## TCDM_04050 – Deoxyhypusine synthase in Trypanosoma cruzi [V5BRS6]

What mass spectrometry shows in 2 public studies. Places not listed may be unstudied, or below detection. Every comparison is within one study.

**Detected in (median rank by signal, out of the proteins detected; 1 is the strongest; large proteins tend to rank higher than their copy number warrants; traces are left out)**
• cultured cells  rank 1300 of 3400 (2 studies, 1000 to 1600)

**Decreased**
• metacyclic trypomastigotes vs epimastigotes [Trypanosoma cruzi Sylvio X10 metacyclic trypomastigotes purified from culture vs Trypanosoma cruzi Sylvio X10 epimastigotes from axenic culture]: 2.4-fold (n=4)
• amastigotes vs epimastigotes [Trypanosoma cruzi Sylvio X10 amastigotes purified from infected H9-C2 cardiomyocyte cultures vs Trypanosoma cruzi Sylvio X10 epimastigotes from axenic culture]: 5.6-fold (n=4)
• cell-derived trypomastigotes vs epimastigotes [Trypanosoma cruzi Sylvio X10 cell culture-derived trypomastigotes from infected H9-C2 cardiomyocyte cultures vs Trypanosoma cruzi Sylvio X10 epimastigotes from axenic culture]: 2.3-fold (n=4)